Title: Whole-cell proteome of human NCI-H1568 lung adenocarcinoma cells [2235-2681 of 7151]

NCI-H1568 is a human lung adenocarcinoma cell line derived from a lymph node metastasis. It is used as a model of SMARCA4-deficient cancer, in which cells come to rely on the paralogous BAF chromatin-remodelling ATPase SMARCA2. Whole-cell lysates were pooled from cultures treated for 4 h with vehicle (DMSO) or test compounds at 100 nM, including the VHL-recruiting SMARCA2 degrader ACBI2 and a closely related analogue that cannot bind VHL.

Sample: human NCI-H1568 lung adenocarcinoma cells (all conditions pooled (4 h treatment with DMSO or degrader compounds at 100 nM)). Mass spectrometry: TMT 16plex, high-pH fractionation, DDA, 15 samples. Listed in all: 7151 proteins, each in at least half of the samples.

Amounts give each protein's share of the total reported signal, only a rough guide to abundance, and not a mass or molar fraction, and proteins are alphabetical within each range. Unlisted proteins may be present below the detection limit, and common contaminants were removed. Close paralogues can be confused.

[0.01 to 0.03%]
- AAGAB, Alpha- and gamma-adaptin-binding protein p34
- AAMP, Angio-associated migratory cell protein
- ABCD1, ATP-binding cassette sub-family D member 1
- ACAT2, Acetyl-CoA acetyltransferase, cytosolic
- ACOT9, Acyl-coenzyme A thioesterase 9, mitochondrial
- ACOX3, Peroxisomal acyl-coenzyme A oxidase 3
- ACP1, Low molecular weight phosphotyrosine protein phosphatase
- ACTR1A, Alpha-centractin
- ADNP, Activity-dependent neuroprotector homeobox protein
- AGK, Acylglycerol kinase, mitochondrial
- ALDH6A1, Methylmalonate-semialdehyde/malonate-semialdehyde dehydrogenase [acylating], mitochondrial
- ANAPC5, Anaphase-promoting complex subunit 5
- ANXA8L1, Annexin A8-like protein 1
- AP1M1, AP-1 complex subunit mu-1
- APAF1, Apoptotic protease-activating factor 1
- APOL2, Apolipoprotein L2
- APPL2, DCC-interacting protein 13-beta
- ARFGEF3, Brefeldin A-inhibited guanine nucleotide-exchange protein 3
- ARHGAP18, Rho GTPase-activating protein 18
- ARHGEF12, Rho guanine nucleotide exchange factor 12
- ARHGEF16, Rho guanine nucleotide exchange factor 16
- ARHGEF2, Rho guanine nucleotide exchange factor 2
- ARID1B, AT-rich interactive domain-containing protein 1B
- ARIH1, E3 ubiquitin-protein ligase ARIH1
- ARL1, ADP-ribosylation factor-like protein 1
- ARL6IP5, PRA1 family protein 3
- ARMC6, Armadillo repeat-containing protein 6
- ARPC4, Actin-related protein 2/3 complex subunit 4
- ARRB1, Beta-arrestin-1
- ATAD1, Outer mitochondrial transmembrane helix translocase
- ATG7, Ubiquitin-like modifier-activating enzyme ATG7
- ATP2B4, Plasma membrane calcium-transporting ATPase 4
- ATP6V0D1, V-type proton ATPase subunit d 1
- AUP1, Lipid droplet-regulating VLDL assembly factor AUP1
- AURKA, Aurora kinase A
- B4GALT4, Beta-1,4-galactosyltransferase 4
- BAG5, BAG family molecular chaperone regulator 5
- BCAS2, Pre-mRNA-splicing factor SPF27
- BCL2L13, Bcl-2-like protein 13
- BIRC2, Baculoviral IAP repeat-containing protein 2
- BLM, RecQ-like DNA helicase BLM
- BLVRA, Biliverdin reductase A
- BLVRB, Flavin reductase (NADPH)
- BPHL, Serine hydrolase BPHL
- BPNT1, 3'(2'),5'-bisphosphate nucleotidase 1
- BRD3, Bromodomain-containing protein 3
- BROX, BRO1 domain-containing protein BROX
- C19orf53, Leydig cell tumor 10 kDa protein homolog
- CANT1, Soluble calcium-activated nucleotidase 1
- CAP2, Adenylyl cyclase-associated protein 2
- CARHSP1, Calcium-regulated heat-stable protein 1
- CASK, Peripheral plasma membrane protein CASK
- CASP4, Caspase-4
- CBL, E3 ubiquitin-protein ligase CBL
- CCDC12, Coiled-coil domain-containing protein 12
- CCDC124, Coiled-coil domain-containing protein 124
- CCN1, CCN family member 1
- CD276, CD276 antigen
- CD55, Complement decay-accelerating factor
- CD59, CD59 glycoprotein
- CDC42BPG, Serine/threonine-protein kinase MRCK gamma
- CDK13, Cyclin-dependent kinase 13
- CENPB, Major centromere autoantigen B
- CERS2, Ceramide synthase 2
- CHAF1B, Chromatin assembly factor 1 subunit B
- CHD7, Chromodomain-helicase-DNA-binding protein 7
- CIRBP, Cold-inducible RNA-binding protein
- CLMN, Calmin
- CLPTM1, Putative lipid scramblase CLPTM1
- CNOT3, CCR4-NOT transcription complex subunit 3
- CNPY2, Protein canopy homolog 2
- COG5, Conserved oligomeric Golgi complex subunit 5
- COG7, Conserved oligomeric Golgi complex subunit 7
- COL4A2, Collagen alpha-2(IV) chain
- COMMD4, COMM domain-containing protein 4
- COPG2, Coatomer subunit gamma-2
- COPS6, COP9 signalosome complex subunit 6
- CORO7, Coronin-7
- COX5B, Cytochrome c oxidase subunit 5B, mitochondrial
- CPT1A, Carnitine O-palmitoyltransferase 1, liver isoform
- CRTAP, Cartilage-associated protein
- CTSZ, Cathepsin Z
- CWC27, Spliceosome-associated protein CWC27 homolog
- CWF19L1, CWF19-like protein 1
- CYC1, Cytochrome c1, heme protein, mitochondrial
- CYP1B1, Cytochrome P450 1B1
- DAP3, Small ribosomal subunit protein mS29
- DARS2, Aspartate--tRNA ligase, mitochondrial
- DBR1, Lariat debranching enzyme
- DCAF13, DDB1- and CUL4-associated factor 13
- DCTN4, Dynactin subunit 4
- DDI2, Protein DDI1 homolog 2
- DDX52, Probable ATP-dependent RNA helicase DDX52
- DDX55, ATP-dependent RNA helicase DDX55
- DHX57, Putative ATP-dependent RNA helicase DHX57
- DIS3L2, DIS3-like exonuclease 2
- DLD, Dihydrolipoyl dehydrogenase, mitochondrial
- DLGAP4, Disks large-associated protein 4
- DMAP1, DNA methyltransferase 1-associated protein 1
- DMXL1, DmX-like protein 1
- DNAJB12, DnaJ homolog subfamily B member 12
- DNAJC11, DnaJ homolog subfamily C member 11
- DNPEP, Aspartyl aminopeptidase
- DPF2, Zinc finger protein ubi-d4
- ECE1, Endothelin-converting enzyme 1
- ECI2, Enoyl-CoA delta isomerase 2
- EDC3, Enhancer of mRNA-decapping protein 3
- EFHD2, EF-hand domain-containing protein D2
- EIF1B, Eukaryotic translation initiation factor 1b
- EIF2B5, Translation initiation factor eIF2B subunit epsilon
- EIF4E2, Eukaryotic translation initiation factor 4E type 2
- ELOA, Elongin-A
- ELOB, Elongin-B
- ELP2, Elongator complex protein 2
- ELP3, Elongator complex protein 3
- EMG1, Ribosomal RNA small subunit methyltransferase NEP1
- EML3, Echinoderm microtubule-associated protein-like 3
- ENDOD1, Endonuclease domain-containing 1 protein
- ENO2, Gamma-enolase
- EP300, Histone acetyltransferase p300
- ERGIC3, Endoplasmic reticulum-Golgi intermediate compartment protein 3
- ERI3, ERI1 exoribonuclease 3
- EXOSC8, Exosome complex component RRP43
- FAHD1, Oxaloacetate tautomerase FAHD1, mitochondrial
- FAM3C, Protein FAM3C
- FAM98A, Protein FAM98A
- FASTKD2, FAST kinase domain-containing protein 2, mitochondrial
- FAT1, Protocadherin Fat 1
- FIP1L1, Pre-mRNA 3'-end-processing factor FIP1
- FKBP14, Peptidyl-prolyl cis-trans isomerase FKBP14
- FKBP1A, Peptidyl-prolyl cis-trans isomerase FKBP1A
- FMNL2, Formin-like protein 2
- FNBP1L, Formin-binding protein 1-like
- FOCAD, Focadhesin
- FXR2, RNA-binding protein FXR2
- FZD6, Frizzled-6
- GAA, Lysosomal alpha-glucosidase
- GATAD2A, Transcriptional repressor p66-alpha
- GATAD2B, Transcriptional repressor p66-beta
- GBE1, 1,4-alpha-glucan-branching enzyme
- GCLC, Glutamate--cysteine ligase catalytic subunit
- GFUS, GDP-L-fucose synthase
- GIPC1, PDZ domain-containing protein GIPC1
- GLB1, Beta-galactosidase
- GMFB, Glia maturation factor beta
- GMPPA, Mannose-1-phosphate guanylyltransferase regulatory subunit alpha
- GMPPB, Mannose-1-phosphate guanylyltransferase catalytic subunit beta
- GNAS, Guanine nucleotide-binding protein G(s) subunit alpha isoforms short
- GNB2, Guanine nucleotide-binding protein G(I)/G(S)/G(T) subunit beta-2
- GNS, N-acetylglucosamine-6-sulfatase
- GOLIM4, Golgi integral membrane protein 4
- GOLPH3L, Golgi phosphoprotein 3-like
- GOPC, Golgi-associated PDZ and coiled-coil motif-containing protein
- GORASP2, Golgi reassembly-stacking protein 2
- GPATCH4, G patch domain-containing protein 4
- GPKOW, G-patch domain and KOW motifs-containing protein
- GTF2B, Transcription initiation factor IIB
- GTF2F1, General transcription factor IIF subunit 1
- GTF2H1, General transcription factor IIH subunit 1
- GTF3C5, General transcription factor 3C polypeptide 5
- GUSB, Beta-glucuronidase
- HACD3, Very-long-chain (3R)-3-hydroxyacyl-CoA dehydratase 3
- HELLS, Lymphoid-specific helicase
- HIBCH, 3-hydroxyisobutyryl-CoA hydrolase, mitochondrial
- HINT1, Adenosine 5'-monophosphoramidase HINT1
- HLA-C, HLA class I histocompatibility antigen, C alpha chain
- HMGN2, Non-histone chromosomal protein HMG-17
- HMOX2, Heme oxygenase 2
- HPCAL1/HPCA, Hippocalcin-like protein 1
- HPS5, BLOC-2 complex member HPS5
- HSP90AB2P, Putative heat shock protein HSP 90-beta 2
- IFI16, Gamma-interferon-inducible protein 16
- IGFBP3, Insulin-like growth factor-binding protein 3
- ILVBL, 2-hydroxyacyl-CoA lyase 2
- INA, Alpha-internexin
- INTS8, Integrator complex subunit 8
- IRF2BP1, Interferon regulatory factor 2-binding protein 1
- IRF6, Interferon regulatory factor 6
- IRS2, Insulin receptor substrate 2
- ISY1, Pre-mRNA-splicing factor ISY1 homolog
- ISYNA1, Inositol-3-phosphate synthase 1
- KIF13B, Kinesin-like protein KIF13B
- KIFC1, Kinesin-like protein KIFC1
- KLC2, Kinesin light chain 2
- KPNA4, Importin subunit alpha-3
- KRI1, Protein KRI1 homolog
- L1RE1, LINE-1 retrotransposable element ORF1 protein
- LANCL2, LanC-like protein 2
- LARS2, Leucine--tRNA ligase, mitochondrial
- LAS1L, Ribosomal biogenesis protein LAS1L
- LEMD2, LEM domain-containing protein 2
- LIMS1, LIM and senescent cell antigen-like-containing domain protein 1
- LIN7C, Protein lin-7 homolog C
- LRRC1, Leucine-rich repeat-containing protein 1
- LRRC8A, Volume-regulated anion channel subunit LRRC8A
- MACROH2A2, Core histone macro-H2A.2
- MAGT1, Dolichyl-diphosphooligosaccharide--protein glycosyltransferase subunit MAGT1
- MAK16, Protein MAK16 homolog
- MAP2K4, Dual specificity mitogen-activated protein kinase kinase 4
- MAP4K5, Mitogen-activated protein kinase kinase kinase kinase 5
- MAP7D1, MAP7 domain-containing protein 1
- MAPK13, Mitogen-activated protein kinase 13
- MAPK14, Mitogen-activated protein kinase 14
- MAPKAPK2, MAP kinase-activated protein kinase 2
- MARK3, MAP/microtubule affinity-regulating kinase 3
- MBOAT7, Membrane-bound acylglycerophosphatidylinositol O-acyltransferase MBOAT7
- MEAK7, MTOR-associated protein MEAK7
- MED14, Mediator of RNA polymerase II transcription subunit 14
- MEPCE, 7SK snRNA methylphosphate capping enzyme
- METAP1, Methionine aminopeptidase 1
- MFN2, Mitofusin-2
- MGST3, Glutathione S-transferase 3, mitochondrial
- MICALL1, MICAL-like protein 1
- MINPP1, Multiple inositol polyphosphate phosphatase 1
- MIOS, GATOR2 complex protein MIOS
- MOCS3, Adenylyltransferase and sulfurtransferase MOCS3
- MPHOSPH8, M-phase phosphoprotein 8
- MPST, 3-mercaptopyruvate sulfurtransferase
- MRPL46, Large ribosomal subunit protein mL46
- MRPS22, Small ribosomal subunit protein mS22
- MRPS5, Small ribosomal subunit protein uS5m
- MRPS7, Small ribosomal subunit protein uS7m
- MT-CO2, Cytochrome c oxidase subunit 2
- MTPAP, Poly(A) RNA polymerase, mitochondrial
- MYG1, MYG1 exonuclease
- NAA35, N-alpha-acetyltransferase 35, NatC auxiliary subunit
- NAGK, N-acetyl-D-glucosamine kinase
- NAPG, Gamma-soluble NSF attachment protein
- NCBP3, Nuclear cap-binding protein subunit 3
- NCDN, Neurochondrin
- NDC1, Nucleoporin NDC1
- NDC80, Kinetochore protein NDC80 homolog
- NDUFA10, NADH dehydrogenase [ubiquinone] 1 alpha subcomplex subunit 10, mitochondrial
- NDUFA9, NADH dehydrogenase [ubiquinone] 1 alpha subcomplex subunit 9, mitochondrial
- NHLRC2, NHL repeat-containing protein 2
- NIPSNAP1, Protein NipSnap homolog 1
- NOP53, Ribosome biogenesis protein NOP53
- NPTN, Neuroplastin
- NQO1, NAD(P)H dehydrogenase [quinone] 1
- NUCKS1, Nuclear ubiquitous casein and cyclin-dependent kinase substrate 1
- NUP35, Nucleoporin NUP35
- NUP37, Nucleoporin Nup37
- NXF1, Nuclear RNA export factor 1
- OGFR, Opioid growth factor receptor
- ORC3, Origin recognition complex subunit 3
- OTUD4, OTU domain-containing protein 4
- OTUD6B, Deubiquitinase OTUD6B
- P3H1, Prolyl 3-hydroxylase 1
- P4HA2, Prolyl 4-hydroxylase subunit alpha-2
- PANK4, 4'-phosphopantetheine phosphatase
- PAXX, Protein PAXX
- PBXIP1, Pre-B-cell leukemia transcription factor-interacting protein 1
- PCBD1, Pterin-4-alpha-carbinolamine dehydratase
- PCDH1, Protocadherin-1
- PCNP, PEST proteolytic signal-containing nuclear protein
- PCYT1A, Choline-phosphate cytidylyltransferase A
- PDE4D, 3',5'-cyclic-AMP phosphodiesterase 4D
- PDE4DIP, Myomegalin
- PDLIM7, PDZ and LIM domain protein 7
- PDXK, Pyridoxal kinase
- PEA15, Astrocytic phosphoprotein PEA-15
- PELP1, Proline-, glutamic acid- and leucine-rich protein 1
- PEPD, Xaa-Pro dipeptidase
- PEX1, Peroxisomal ATPase PEX1
- PFDN6, Prefoldin subunit 6
- PI4K2A, Phosphatidylinositol 4-kinase type 2-alpha
- PIGS, GPI-anchor transamidase component PIGS
- PLAU, Urokinase-type plasminogen activator
- PMS2, Mismatch repair endonuclease PMS2
- PNKP, Bifunctional polynucleotide phosphatase/kinase
- POLB, DNA polymerase beta
- POLD2, DNA polymerase delta subunit 2
- POLDIP3, Polymerase delta-interacting protein 3
- POLR3E, DNA-directed RNA polymerase III subunit RPC5
- PPIG, Peptidyl-prolyl cis-trans isomerase G
- PPIL1, Peptidyl-prolyl cis-trans isomerase-like 1
- PPIL2, RING-type E3 ubiquitin-protein ligase PPIL2
- PPM1H, Protein phosphatase 1H
- PPP1R18, Phostensin
- PPP2R1B, Serine/threonine-protein phosphatase 2A 65 kDa regulatory subunit A beta isoform
- PPP2R5C, Serine/threonine-protein phosphatase 2A 56 kDa regulatory subunit gamma isoform
- PPP2R5D, Serine/threonine-protein phosphatase 2A 56 kDa regulatory subunit delta isoform
- PPP2R5E, Serine/threonine-protein phosphatase 2A 56 kDa regulatory subunit epsilon isoform
- PPT1, Palmitoyl-protein thioesterase 1
- PRDX3, Thioredoxin-dependent peroxide reductase, mitochondrial
- PREB, Guanine nucleotide-exchange factor SEC12
- PREPL, Prolyl endopeptidase-like
- PRKCD, Protein kinase C delta type
- PSMB2, Proteasome subunit beta type-2
- PSMD8, 26S proteasome non-ATPase regulatory subunit 8
- PSMG2, Proteasome assembly chaperone 2
- PSPH, Phosphoserine phosphatase
- PURA, Transcriptional activator protein Pur-alpha
- PURB, Transcriptional regulator protein Pur-beta
- PYCR2, Pyrroline-5-carboxylate reductase 2
- QDPR, Dihydropteridine reductase
- QKI, KH domain-containing RNA-binding protein QKI
- QNG1, Queuosine 5'-phosphate N-glycosylase/hydrolase
- QPRT, Nicotinate-nucleotide pyrophosphorylase [carboxylating]
- QSER1, Glutamine and serine-rich protein 1
- RAB21, Ras-related protein Rab-21
- RALGAPB, Ral GTPase-activating protein subunit beta
- RARS2, Probable arginine--tRNA ligase, mitochondrial
- RBBP4, Histone-binding protein RBBP4
- RBM5, RNA-binding protein 5
- RBM7, RNA-binding protein 7
- RCL1, RNA 3'-terminal phosphate cyclase-like protein
- REL, Proto-oncogene c-Rel
- RELA, Transcription factor p65
- REPS1, RalBP1-associated Eps domain-containing protein 1
- RGPD5, RANBP2-like and GRIP domain-containing protein 5/6
- RHEB, GTP-binding protein Rheb
- RIDA, 2-iminobutanoate/2-iminopropanoate deaminase
- RIPOR1, Rho family-interacting cell polarization regulator 1
- RNASEH2B, Ribonuclease H2 subunit B
- RPA2, Replication protein A 32 kDa subunit
- RPL22, Large ribosomal subunit protein eL22
- RPL28, Large ribosomal subunit protein eL28
- RPL29, Large ribosomal subunit protein eL29
- RPTOR, Regulatory-associated protein of mTOR
- RRAGC, Ras-related GTP-binding protein C
- RREB1, Ras-responsive element-binding protein 1
- RRP15, RRP15-like protein
- RSU1, Ras suppressor protein 1
- RTF1, RNA polymerase-associated protein RTF1 homolog
- RTF2, Replication termination factor 2
- RUSF1, RUS family member 1
- RWDD1, RWD domain-containing protein 1
- S100A4, Protein S100-A4
- SAMD4B, Protein Smaug homolog 2
- SASH1, SAM and SH3 domain-containing protein 1
- SCYL1, N-terminal kinase-like protein
- SDF4, 45 kDa calcium-binding protein
- SEC61A1, Protein transport protein Sec61 subunit alpha isoform 1
- SEMA7A, Semaphorin-7A
- SF3B4, Splicing factor 3B subunit 4
- SFXN1, Sideroflexin-1
- SH3BGRL, Adapter SH3BGRL
- SH3BP4, SH3 domain-binding protein 4
- SHANK2, SH3 and multiple ankyrin repeat domains protein 2
- SHMT1, Serine hydroxymethyltransferase, cytosolic
- SLC12A2, Solute carrier family 12 member 2
- SLC1A5, Neutral amino acid transporter B(0)
- SLC25A1, Tricarboxylate transport protein, mitochondrial
- SLC27A4, Long-chain fatty acid transport protein 4
- SLC38A10, Solute carrier family 38 member 10
- SLC7A5, Large neutral amino acids transporter small subunit 1
- SLMAP, Sarcolemmal membrane-associated protein
- SMAP, Small acidic protein
- SMARCAD1, SWI/SNF-related matrix-associated actin-dependent regulator of chromatin subfamily A containing DEAD/H box 1
- SMARCB1, SWI/SNF-related matrix-associated actin-dependent regulator of chromatin subfamily B member 1
- SMARCD2, SWI/SNF-related matrix-associated actin-dependent regulator of chromatin subfamily D member 2
- SMC6, Structural maintenance of chromosomes protein 6
- SMPD4, Sphingomyelin phosphodiesterase 4
- SNAP29, Synaptosomal-associated protein 29
- SNRNP40, U5 small nuclear ribonucleoprotein 40 kDa protein
- SNU13, NHP2-like protein 1
- SORD, Sorbitol dehydrogenase
- SPCS2, Signal peptidase complex subunit 2
- SPECC1, Cytospin-B
- SPTLC1, Serine palmitoyltransferase 1
- SPTLC2, Serine palmitoyltransferase 2
- SRGAP1, SLIT-ROBO Rho GTPase-activating protein 1
- SRSF2, Serine/arginine-rich splicing factor 2
- SRSF3, Serine/arginine-rich splicing factor 3
- SSBP1, Single-stranded DNA-binding protein, mitochondrial
- SSR1, Translocon-associated protein subunit alpha
- STAM, Signal transducing adapter molecule 1
- STAT2, Signal transducer and activator of transcription 2
- STAU2, Double-stranded RNA-binding protein Staufen homolog 2
- STIM1, Stromal interaction molecule 1
- STX18, Syntaxin-18
- STX5, Syntaxin-5
- STX7, Syntaxin-7
- SULT2B1, Sulfotransferase 2B1
- SUMF2, Inactive C-alpha-formylglycine-generating enzyme 2
- TACC3, Transforming acidic coiled-coil-containing protein 3
- TAOK3, Serine/threonine-protein kinase TAO3
- TBC1D2B, TBC1 domain family member 2B
- TBC1D4, TBC1 domain family member 4
- TBCB, Tubulin-folding cofactor B
- TELO2, Telomere length regulation protein TEL2 homolog
- TEX10, Testis-expressed protein 10
- THUMPD3, tRNA (guanine(6)-N(2))-methyltransferase THUMP3
- THYN1, Thymocyte nuclear protein 1
- TIAL1, Nucleolysin TIAR
- TIMELESS, Protein timeless homolog
- TIPRL, TIP41-like protein
- TM9SF4, Transmembrane 9 superfamily member 4
- TMEM33, Transmembrane protein 33
- TMEM43, Transmembrane protein 43
- TMX3, Protein disulfide-isomerase TMX3
- TP53I3, Quinone oxidoreductase PIG3
- TRAPPC3, Trafficking protein particle complex subunit 3
- TRMT10C, tRNA methyltransferase 10 homolog C
- TRMT1L, tRNA (guanine(27)-N(2))-dimethyltransferase
- TRMT2A, tRNA (uracil-5-)-methyltransferase homolog A
- TUBA4A, Tubulin alpha-4A chain
- TWF2, Twinfilin-2
- TYMP, Thymidine phosphorylase
- UBAP2, Ubiquitin-associated protein 2
- UBLCP1, Ubiquitin-like domain-containing CTD phosphatase 1
- UBR2, E3 ubiquitin-protein ligase UBR2
- UBR7, Putative E3 ubiquitin-protein ligase UBR7
- UBXN1, UBX domain-containing protein 1
- UBXN4, UBX domain-containing protein 4
- UCHL3, Ubiquitin carboxyl-terminal hydrolase isozyme L3
- UEVLD, Ubiquitin-conjugating enzyme E2 variant 3
- UPF2, Regulator of nonsense transcripts 2
- UQCRFS1/UQCRFS1P1, Cytochrome b-c1 complex subunit Rieske, mitochondrial
- URB2, Unhealthy ribosome biogenesis protein 2 homolog
- USP48, Ubiquitin carboxyl-terminal hydrolase 48
- UTP23, rRNA-processing protein UTP23 homolog
- VAC14, Protein VAC14 homolog
- VANGL1, Vang-like protein 1
- VIPAS39, Spermatogenesis-defective protein 39 homolog
- VPS16, Vacuolar protein sorting-associated protein 16 homolog
- VPS18, Vacuolar protein sorting-associated protein 18 homolog
- VPS28, Vacuolar protein sorting-associated protein 28 homolog
- VPS29, Vacuolar protein sorting-associated protein 29
- VPS33A, Vacuolar protein sorting-associated protein 33A
- VPS51, Vacuolar protein sorting-associated protein 51 homolog
- WASF2, Actin-binding protein WASF2
- WASH2P/WASH3P/WASHC1/…, WAS protein family homolog 2
- WDR18, WD repeat-containing protein 18
- WDR6, tRNA (34-2'-O)-methyltransferase regulator WDR6
- WDR82, WD repeat-containing protein 82
- YTHDC1, YTH domain-containing protein 1
- ZMYM2, Zinc finger MYM-type protein 2
- ZNF148, Zinc finger protein 148
- ZNF217, Zinc finger protein 217
- ZRANB2, Zinc finger Ran-binding domain-containing protein 2

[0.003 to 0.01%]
- AKT1, RAC-alpha serine/threonine-protein kinase
- BUB1B, Mitotic checkpoint serine/threonine-protein kinase BUB1 beta
- DDX20, Probable ATP-dependent RNA helicase DDX20
- HEBP1, Heme-binding protein 1
- MED12, Mediator of RNA polymerase II transcription subunit 12
- MSI2, RNA-binding protein Musashi homolog 2
- NECAP2, Adaptin ear-binding coat-associated protein 2
- NSRP1, Nuclear speckle splicing regulatory protein 1
- NUMB, Protein numb homolog
- PIH1D1, PIH1 domain-containing protein 1
- PMPCB, Mitochondrial-processing peptidase subunit beta
- POLE, DNA polymerase epsilon catalytic subunit A
- POLR3B, DNA-directed RNA polymerase III subunit RPC2
- STX12, Syntaxin-12
- TAP2, Antigen peptide transporter 2